## Bacteroides thetaiotaomicron BT_3864, tryptophan--tRNA ligase (EC 6.1.1.2)

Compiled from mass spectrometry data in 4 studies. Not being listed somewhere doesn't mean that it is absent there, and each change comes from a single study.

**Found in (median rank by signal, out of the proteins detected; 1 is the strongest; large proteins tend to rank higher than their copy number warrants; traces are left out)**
• cultured cells (Bacteroides thetaiotaomicron with Agathobacter rectalis) — rank 330 of 2000 (1 study)
• cultured cells — rank 380 of 1900 (4 studies, 320 to 510)

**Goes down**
• Bacteroides thetaiotaomicron VPI-5482 cultures in minimal medium | egg-white protein vs glucose as sole carbon source | 1.5× (n=3)
• whole cells of Bacteroides thetaiotaomicron VPI-5482 | rokA (glucokinase) deletion vs wild type | 1.8× (n=5)
• whole cells of Bacteroides thetaiotaomicron VPI-5482 | rokA deletion in ppGpp0 background vs ppGpp0 alone | 1.9× (n=6)